== NCKIPSD – SH3 domain-containing protein in Gallus gallus [E1C7M3] ==

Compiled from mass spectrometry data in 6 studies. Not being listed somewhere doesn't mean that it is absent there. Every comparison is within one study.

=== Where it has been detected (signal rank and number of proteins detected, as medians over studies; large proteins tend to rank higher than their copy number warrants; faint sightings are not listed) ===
brain | no. 2100 of 6300 (1 study)
midbrain | no. 2200 of 5800 (1 study)
bursa of Fabricius (Gallus gallus with Reticuloendotheliosis virus) | no. 2900 of 5600 (1 study)
chondrogenic micromass culture | no. 3600 of 5900 (1 study)
DT40 cells | no. 3900 of 6100 (1 study)

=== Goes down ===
day 15 vs day 1 of chondrogenic culture, in chondrogenic micromass cultures from chicken embryonic limb bud chondroprogenitor cells: 2.6-fold (n=3)

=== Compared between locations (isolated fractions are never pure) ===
migrasomes (trypsin) vs cell body, in Gallus gallus embryo cells: 1.5-fold higher (n=2)